# STIM1 (Stromal interaction molecule 1), Callithrix jacchus

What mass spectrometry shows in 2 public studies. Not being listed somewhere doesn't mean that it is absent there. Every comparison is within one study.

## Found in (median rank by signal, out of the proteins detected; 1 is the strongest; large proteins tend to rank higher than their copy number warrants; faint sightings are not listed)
testis | no. 1200 of 2500 (1 study)
testicular peritubular cells | no. 1500 of 2200 (1 study)

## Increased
bleomycin (25 µg/ml, 24 h, analysed after 10 days) vs DMSO vehicle — immortalized marmoset testicular peritubular cells (iMKTPC) in culture — 1.8-fold (n=4)